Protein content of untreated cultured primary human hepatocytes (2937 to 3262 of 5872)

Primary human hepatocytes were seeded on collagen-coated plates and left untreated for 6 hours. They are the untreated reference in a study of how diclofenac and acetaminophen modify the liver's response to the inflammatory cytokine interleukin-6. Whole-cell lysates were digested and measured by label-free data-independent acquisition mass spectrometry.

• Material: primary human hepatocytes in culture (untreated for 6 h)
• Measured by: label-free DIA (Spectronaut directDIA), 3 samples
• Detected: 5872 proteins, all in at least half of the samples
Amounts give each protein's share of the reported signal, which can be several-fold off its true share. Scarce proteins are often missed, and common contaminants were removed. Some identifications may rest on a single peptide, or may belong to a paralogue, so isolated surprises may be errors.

rank	gene name	protein name	share (ppm)
2937	UBE2Z	Ubiquitin-conjugating enzyme E2 Z	15
2938	LCLAT1	Lysocardiolipin acyltransferase 1	15
2939	PRPF3	U4/U6 small nuclear ribonucleoprotein Prp3	15
2940	FAM136A	Protein FAM136A	15
2941	IFIT2	Interferon-induced protein with tetratricopeptide repeats 2	15
2942	ABLIM1	Actin-binding LIM protein 1	15
2943	COQ9	Ubiquinone biosynthesis protein COQ9, mitochondrial	15
2944	RNF213	E3 ubiquitin-protein ligase RNF213	15
2945	NUP133	Nuclear pore complex protein Nup133	15
2946	GAK	Cyclin-G-associated kinase	15
2947	OSBPL9	Oxysterol-binding protein-related protein 9	15
2948	NUDT7	Peroxisomal coenzyme A diphosphatase NUDT7	15
2949	NAA10	N-alpha-acetyltransferase 10	15
2950	SAMHD1	Deoxynucleoside triphosphate triphosphohydrolase SAMHD1	15
2951	CUTA	Protein CutA	15
2952	FAM98A	Protein FAM98A	15
2953	MRPL9	Large ribosomal subunit protein bL9m	15
2954	MYD88	Myeloid differentiation primary response protein MyD88	15
2955	RTN4IP1	NAD(P)H oxidoreductase RTN4IP1, mitochondrial	15
2956	MARCKS	Myristoylated alanine-rich C-kinase substrate	15
2957	MT2A	Metallothionein-2	15
2958	PPIH	Peptidyl-prolyl cis-trans isomerase H	15
2959	EXOC3L4	Exocyst complex component 3-like protein 4	15
2960	METTL26	Methyltransferase-like 26	15
2961	NMI	N-myc-interactor	15
2962	ALAS1	5-aminolevulinate synthase, non-specific, mitochondrial	15
2963	NUP35	Nucleoporin NUP35	15
2964	ALG13	UDP-N-acetylglucosamine transferase subunit ALG13	14
2965	TRAPPC8	Trafficking protein particle complex subunit 8	14
2966	EMC4	ER membrane protein complex subunit 4	14
2967	NT5C	5'(3')-deoxyribonucleotidase, cytosolic type	14
2968	DNAJC25	DnaJ homolog subfamily C member 25	14
2969	IPO9	Importin-9	14
2970	QPCTL	Glutaminyl-peptide cyclotransferase-like protein	14
2971	COMMD2	COMM domain-containing protein 2	14
2972	ATAD3B	ATPase family AAA domain-containing protein 3B	14
2973	TRAPPC3	Trafficking protein particle complex subunit 3	14
2974	ILKAP	Integrin-linked kinase-associated serine/threonine phosphatase 2C	14
2975	ELMO1	Engulfment and cell motility protein 1	14
2976	PEX11B	Peroxisomal membrane protein 11B	14
2977	BCAM	Basal cell adhesion molecule	14
2978	ADSS1	Adenylosuccinate synthetase isozyme 1	14
2979	SERPINB9	Serpin B9	14
2980	GSTP1	Glutathione S-transferase P	14
2981	TRIM21	E3 ubiquitin-protein ligase TRIM21	14
2982	RABAC1	Prenylated Rab acceptor protein 1	14
2983	P3H1	Prolyl 3-hydroxylase 1	14
2984	MECP2	Methyl-CpG-binding protein 2	14
2985	MAPRE3	Microtubule-associated protein RP/EB family member 3	14
2986	FBXL8	F-box/LRR-repeat protein 8	14
2987	NUP98	Nuclear pore complex protein Nup98-Nup96	14
2988	FAM210A	Protein FAM210A	14
2989	C15orf40	UPF0235 protein C15orf40	14
2990	TNFAIP2	Tumor necrosis factor alpha-induced protein 2	14
2991	RAB4A	Ras-related protein Rab-4A	14
2992	IFI30	Gamma-interferon-inducible lysosomal thiol reductase	14
2993	NAA50	N-alpha-acetyltransferase 50	14
2994	CROT	Peroxisomal carnitine O-octanoyltransferase	14
2995	DDX47	Probable ATP-dependent RNA helicase DDX47	14
2996	SLC43A1	Large neutral amino acids transporter small subunit 3	14
2997	CARM1	Histone-arginine methyltransferase CARM1	14
2998	PGPEP1	Pyroglutamyl-peptidase 1	14
2999	NUP54	Nucleoporin p54	14
3000	TPRKB	EKC/KEOPS complex subunit TPRKB	14
3001	LYN	Tyrosine-protein kinase Lyn	14
3002	IFT27	Intraflagellar transport protein 27 homolog	14
3003	SMS	Spermine synthase	14
3004	IFIT1	Antiviral innate immune response effector IFIT1	14
3005	C11orf68	UPF0696 protein C11orf68	14
3006	ZNF638	Zinc finger protein 638	14
3007	MLLT1	Protein ENL	14
3008	ALG11	GDP-Man:Man(3)GlcNAc(2)-PP-Dol alpha-1,2-mannosyltransferase	14
3009	RUFY3	Protein RUFY3	14
3010	TBC1D9B	TBC1 domain family member 9B	14
3011	HSPBP1	Hsp70-binding protein 1	14
3012	SMC1A	Structural maintenance of chromosomes protein 1A	14
3013	STRN	Striatin	14
3014	TUBB8	Tubulin beta-8 chain	14
3015	SF3A2	Splicing factor 3A subunit 2	14
3016	GLTPD2	Glycolipid transfer protein domain-containing protein 2	14
3017	ARPP19	cAMP-regulated phosphoprotein 19	14
3018	YBX3	Y-box-binding protein 3	14
3019	RALA	Ras-related protein Ral-A	14
3020	G6PC1	Glucose-6-phosphatase catalytic subunit 1	14
3021	CELSR2	Cadherin EGF LAG seven-pass G-type receptor 2	14
3022	STK25	Serine/threonine-protein kinase 25	14
3023	TAB1	TGF-beta-activated kinase 1 and MAP3K7-binding protein 1	14
3024	UBE2L6	Ubiquitin/ISG15-conjugating enzyme E2 L6	14
3025	NECTIN2	Nectin-2	14
3026	CD163	Scavenger receptor cysteine-rich type 1 protein M130	14
3027	CCAR1	Cell division cycle and apoptosis regulator protein 1	14
3028	EHBP1	EH domain-binding protein 1	14
3029	PDCD2L	Programmed cell death protein 2-like	14
3030	WNK1	Serine/threonine-protein kinase WNK1	14
3031	LARS2	Leucine--tRNA ligase, mitochondrial	14
3032	GNL3	Guanine nucleotide-binding protein-like 3	14
3033	PCBD2	Pterin-4-alpha-carbinolamine dehydratase 2	14
3034	PEMT	Phosphatidylethanolamine N-methyltransferase	14
3035	APIP	Methylthioribulose-1-phosphate dehydratase	14
3036	TMEM176B	Transmembrane protein 176B	13
3037	DDO	D-aspartate oxidase	13
3038	TMLHE	Trimethyllysine dioxygenase, mitochondrial	13
3039	GSTM3	Glutathione S-transferase Mu 3	13
3040	PTPN6	Tyrosine-protein phosphatase non-receptor type 6	13
3041	RRP1	Ribosomal RNA processing protein 1 homolog A	13
3042	PSPH	Phosphoserine phosphatase	13
3043	RBM10	RNA-binding protein 10	13
3044	SLK	STE20-like serine/threonine-protein kinase	13
3045	IGKC	Immunoglobulin kappa constant	13
3046	BACC1	BPTF-associated chromatin complex component 1	13
3047	PANK4	4'-phosphopantetheine phosphatase	13
3048	ERC1	ELKS/Rab6-interacting/CAST family member 1	13
3049	CSTF2T	Cleavage stimulation factor subunit 2 tau variant	13
3050	TIMM29	Mitochondrial import inner membrane translocase subunit Tim29	13
3051	IWS1	Protein IWS1 homolog	13
3052	ACAD10	Acyl-CoA dehydrogenase family member 10	13
3053	DHX16	Pre-mRNA-splicing factor ATP-dependent RNA helicase DHX16	13
3054	PRPF4	U4/U6 small nuclear ribonucleoprotein Prp4	13
3055	EDC4	Enhancer of mRNA-decapping protein 4	13
3056	PDCD11	Protein RRP5 homolog	13
3057	F9	Coagulation factor IX	13
3058	SIL1	Nucleotide exchange factor SIL1	13
3059	TMEM63A	Mechanosensitive cation channel TMEM63A	13
3060	TMEM222	Transmembrane protein 222	13
3061	ACTL6A	Actin-like protein 6A	13
3062	ADD1	Alpha-adducin	13
3063	SLC35B2	Adenosine 3'-phospho 5'-phosphosulfate transporter 1	13
3064	NFIC	Nuclear factor 1 C-type	13
3065	WDR36	WD repeat-containing protein 36	13
3066	ORMDL3	ORM1-like protein 3	13
3067	DCUN1D1	DCN1-like protein 1	13
3068	SLC35A3	UDP-N-acetylglucosamine transporter	13
3069	KLC4	Kinesin light chain 4	13
3070	ELP3	Elongator complex protein 3	13
3071	GPR89A/GPR89B	Golgi pH regulator A	13
3072	MRPL4	Large ribosomal subunit protein uL4m	13
3073	SESTD1	SEC14 domain and spectrin repeat-containing protein 1	13
3074	RUFY1	RUN and FYVE domain-containing protein 1	13
3075	RBBP7	Histone-binding protein RBBP7	13
3076	ALKBH7	Alpha-ketoglutarate-dependent dioxygenase alkB homolog 7, mitochondrial	13
3077	EPS8	Epidermal growth factor receptor kinase substrate 8	13
3078	ZFYVE19	Abscission/NoCut checkpoint regulator	13
3079	SLC6A12	Sodium- and chloride-dependent betaine transporter	13
3080	HSD17B14	L-fucose dehydrogenase	13
3081	ARHGEF1	Rho guanine nucleotide exchange factor 1	13
3082	BAG2	BAG family molecular chaperone regulator 2	13
3083	PPP2R5C	Serine/threonine-protein phosphatase 2A 56 kDa regulatory subunit gamma isoform	13
3084	TMEM245	Transmembrane protein 245	13
3085	COPZ2	Coatomer subunit zeta-2	13
3086	CASP3	Caspase-3	13
3087	TPD52L1	Tumor protein D53	13
3088	LGALS8	Galectin-8	13
3089	ASB9	Ankyrin repeat and SOCS box protein 9	13
3090	NT5E	5'-nucleotidase	13
3091	KIAA1671	Uncharacterized protein KIAA1671	13
3092	SRC	Proto-oncogene tyrosine-protein kinase Src	13
3093	KIAA2013	Uncharacterized protein KIAA2013	13
3094	SKIC3	Superkiller complex protein 3	13
3095	POLDIP3	Polymerase delta-interacting protein 3	13
3096	STAT5A	Signal transducer and activator of transcription 5A	13
3097	VAC14	Protein VAC14 homolog	13
3098	NOP10	H/ACA ribonucleoprotein complex subunit 3	13
3099	MRPL40	Large ribosomal subunit protein mL40	13
3100	TSNAX	Translin-associated protein X	13
3101	ABCF2	ATP-binding cassette sub-family F member 2	13
3102	MOCS1	Molybdenum cofactor biosynthesis protein 1	13
3103	ERGIC2	Endoplasmic reticulum-Golgi intermediate compartment protein 2	13
3104	MRPL13	Large ribosomal subunit protein uL13m	13
3105	ZFYVE1	Zinc finger FYVE domain-containing protein 1	13
3106	MRPL38	Large ribosomal subunit protein mL38	13
3107	EXOSC4	Exosome complex component RRP41	13
3108	XPOT	Exportin-T	13
3109	PAFAH1B3	Platelet-activating factor acetylhydrolase IB subunit alpha1	13
3110	CWC15	Spliceosome-associated protein CWC15 homolog	13
3111	TCOF1	Treacle protein	13
3112	ERH	Enhancer of rudimentary homolog	13
3113	CLN6	Ceroid-lipofuscinosis neuronal protein 6	13
3114	SULT1A3/SULT1A4	Sulfotransferase 1A3	13
3115	NUDT12	NAD-capped RNA hydrolase NUDT12	13
3116	PSIP1	PC4 and SFRS1-interacting protein	13
3117	PPM1G	Protein phosphatase 1G	13
3118	RABEPK	Rab9 effector protein with kelch motifs	13
3119	SMARCA5	SWI/SNF-related matrix-associated actin-dependent regulator of chromatin subfamily A member 5	13
3120	MPG	DNA-3-methyladenine glycosylase	13
3121	APBB1IP	Amyloid beta A4 precursor protein-binding family B member 1-interacting protein	13
3122	OSBPL2	Oxysterol-binding protein-related protein 2	13
3123	PTRHD1	Putative peptidyl-tRNA hydrolase PTRHD1	13
3124	MRPS26	Small ribosomal subunit protein mS26	13
3125	SF3B4	Splicing factor 3B subunit 4	13
3126	EPS15	Epidermal growth factor receptor substrate 15	13
3127	PDPR	Pyruvate dehydrogenase phosphatase regulatory subunit, mitochondrial	13
3128	RBM17	Splicing factor 45	13
3129	ACTR3B	Actin-related protein 3B	13
3130	PRKCA	Protein kinase C alpha type	13
3131	GSN	Gelsolin	13
3132	MOB4	MOB-like protein phocein	13
3133	MFF	Mitochondrial fission factor	13
3134	RAC3	Ras-related C3 botulinum toxin substrate 3	13
3135	VPS35L	VPS35 endosomal protein-sorting factor-like	13
3136	NBEAL1	Neurobeachin-like protein 1	13
3137	MRPS9	Small ribosomal subunit protein uS9m	13
3138	PBDC1	Protein PBDC1	13
3139	FAS	Tumor necrosis factor receptor superfamily member 6	13
3140	FIP1L1	Pre-mRNA 3'-end-processing factor FIP1	13
3141	INPP1	Inositol polyphosphate 1-phosphatase	12
3142	YIPF5	Protein YIPF5	12
3143	BAG3	BAG family molecular chaperone regulator 3	12
3144	GRN	Progranulin	12
3145	RAB12	Ras-related protein Rab-12	12
3146	F7	Coagulation factor VII	12
3147	MTRR	Methionine synthase reductase	12
3148	WDR18	WD repeat-containing protein 18	12
3149	CCDC127	Coiled-coil domain-containing protein 127	12
3150	GLYR1	Cytokine-like nuclear factor N-PAC	12
3151	S100A16	Protein S100-A16	12
3152	AKT2	RAC-beta serine/threonine-protein kinase	12
3153	SPPL2A	Signal peptide peptidase-like 2A	12
3154	BYSL	Bystin	12
3155	MRPL22	Large ribosomal subunit protein uL22m	12
3156	NCKAP1	Nck-associated protein 1	12
3157	ATP2B1	Plasma membrane calcium-transporting ATPase 1	12
3158	SRCIN1	SRC kinase signaling inhibitor 1	12
3159	ABCD4	Lysosomal cobalamin transporter ABCD4	12
3160	VAMP2	Vesicle-associated membrane protein 2	12
3161	HOOK1	Protein Hook homolog 1	12
3162	BCL2L1	Bcl-2-like protein 1	12
3163	FAM107B	Protein FAM107B	12
3164	C8B	Complement component C8 beta chain	12
3165	GFER	FAD-linked sulfhydryl oxidase ALR	12
3166	TIMMDC1	Complex I assembly factor TIMMDC1, mitochondrial	12
3167	KIF1C	Kinesin-like protein KIF1C	12
3168	GNPDA1	Glucosamine-6-phosphate deaminase 1	12
3169	ERLEC1	Endoplasmic reticulum lectin 1	12
3170	CAV1	Caveolin-1	12
3171	GOLGA3	Golgin subfamily A member 3	12
3172	STX18	Syntaxin-18	12
3173	BTD	Biotinidase	12
3174	AHSG	Alpha-2-HS-glycoprotein	12
3175	WDR44	WD repeat-containing protein 44	12
3176	USE1	Vesicle transport protein USE1	12
3177	PRKAB1	5'-AMP-activated protein kinase subunit beta-1	12
3178	BNIP1	Vesicle transport protein SEC20	12
3179	FRRS1	Ferric-chelate reductase 1	12
3180	FTO	Alpha-ketoglutarate-dependent dioxygenase FTO	12
3181	AGPAT1	1-acyl-sn-glycerol-3-phosphate acyltransferase alpha	12
3182	AIFM2	Ferroptosis suppressor protein 1	12
3183	DENND10	DENN domain-containing protein 10	12
3184	ENDOG	Endonuclease G, mitochondrial	12
3185	TMEM177	Transmembrane protein 177	12
3186	CXADR	Coxsackievirus and adenovirus receptor	12
3187	COPS5	COP9 signalosome complex subunit 5	12
3188	WASHC3	WASH complex subunit 3	12
3189	NOC3L	Nucleolar complex protein 3 homolog	12
3190	GPR108	Protein GPR108	12
3191	PFN2	Profilin-2	12
3192	PSMB10	Proteasome subunit beta type-10	12
3193	MRPS25	Small ribosomal subunit protein mS25	12
3194	BIRC6	Dual E2 ubiquitin-conjugating enzyme/E3 ubiquitin-protein ligase BIRC6	12
3195	LSM12	Protein LSM12	12
3196	WDR5	WD repeat-containing protein 5	12
3197	ROCK1	Rho-associated protein kinase 1	12
3198	CHMP1B	Charged multivesicular body protein 1b	12
3199	TRIM56	E3 ubiquitin-protein ligase TRIM56	12
3200	KRR1	KRR1 small subunit processome component homolog	12
3201	ARIH1	E3 ubiquitin-protein ligase ARIH1	12
3202	MYO7A	Unconventional myosin-VIIa	12
3203	SLCO1B3	Solute carrier organic anion transporter family member 1B3	12
3204	AS3MT	Arsenite methyltransferase	12
3205	DNAJB12	DnaJ homolog subfamily B member 12	12
3206	SLC17A5	Sialin	12
3207	SEC16B	Protein transport protein Sec16B	12
3208	SIRT2	NAD-dependent protein deacetylase sirtuin-2	12
3209	ALG9	Alpha-1,2-mannosyltransferase ALG9	12
3210	ATE1	Arginyl-tRNA--protein transferase 1	12
3211	RBMS1/RBMS3	RNA-binding motif, single-stranded-interacting protein 1	12
3212	POLR2C	DNA-directed RNA polymerase II subunit RPB3	12
3213	DCTN2	Dynactin subunit 2	12
3214	MGAT2	Alpha-1,6-mannosyl-glycoprotein 2-beta-N-acetylglucosaminyltransferase	12
3215	ARHGDIB	Rho GDP-dissociation inhibitor 2	12
3216	UBE3A	Ubiquitin-protein ligase E3A	12
3217	UBE2H	Ubiquitin-conjugating enzyme E2 H	12
3218	RNMT	mRNA cap guanine-N(7) methyltransferase	12
3219	PARD6B	Partitioning defective 6 homolog beta	12
3220	GUK1	Guanylate kinase	12
3221	SHC1	SHC-transforming protein 1	12
3222	RTP3	Receptor-transporting protein 3	12
3223	IGHA1	Immunoglobulin heavy constant alpha 1	12
3224	SCFD2	Sec1 family domain-containing protein 2	12
3225	THOC3	THO complex subunit 3	12
3226	FAAH	Fatty-acid amide hydrolase 1	12
3227	AGFG2	Arf-GAP domain and FG repeat-containing protein 2	12
3228	RNF170	E3 ubiquitin-protein ligase RNF170	12
3229	SFXN4	Sideroflexin-4	12
3230	MT-ND4	NADH-ubiquinone oxidoreductase chain 4	12
3231	HINT3	Adenosine 5'-monophosphoramidase HINT3	12
3232	SQLE	Squalene monooxygenase	12
3233	HSPA14	Heat shock 70 kDa protein 14	12
3234	ARFGEF2	Brefeldin A-inhibited guanine nucleotide-exchange protein 2	12
3235	WDR13	WD repeat-containing protein 13	12
3236	VPS13A	Intermembrane lipid transfer protein VPS13A	12
3237	MRPL19	Large ribosomal subunit protein bL19m	12
3238	TNPO3	Transportin-3	12
3239	CDC42BPB	Serine/threonine-protein kinase MRCK beta	12
3240	MRPS10	Small ribosomal subunit protein uS10m	12
3241	ABCC3	ATP-binding cassette sub-family C member 3	12
3242	SUPT5H	Transcription elongation factor SPT5	12
3243	MINPP1	Multiple inositol polyphosphate phosphatase 1	12
3244	MRPS18B	Small ribosomal subunit protein mS40	12
3245	EML3	Echinoderm microtubule-associated protein-like 3	12
3246	CSTF1	Cleavage stimulation factor subunit 1	12
3247	AGFG1	Arf-GAP domain and FG repeat-containing protein 1	12
3248	WDR12	Ribosome biogenesis protein WDR12	12
3249	TSTD1	Thiosulfate:glutathione sulfurtransferase	12
3250	MKRN2	E3 ubiquitin-protein ligase makorin-2	12
3251	DPY19L1	Protein C-mannosyl-transferase DPY19L1	12
3252	ANXA13	Annexin A13	12
3253	RRS1	Ribosome biogenesis regulatory protein homolog	12
3254	ABHD2	Monoacylglycerol lipase ABHD2	11
3255	HEPACAM	Hepatic and glial cell adhesion molecule	11
3256	SYNE2	Nesprin-2	11
3257	EXOSC2	Exosome complex component RRP4	11
3258	NUP155	Nuclear pore complex protein Nup155	11
3259	YKT6	Synaptobrevin homolog YKT6	11
3260	PDK1	[Pyruvate dehydrogenase (acetyl-transferring)] kinase isozyme 1, mitochondrial	11
3261	MUC2	Mucin-2	11
3262	MRPS18A	Large ribosomal subunit protein mL66	11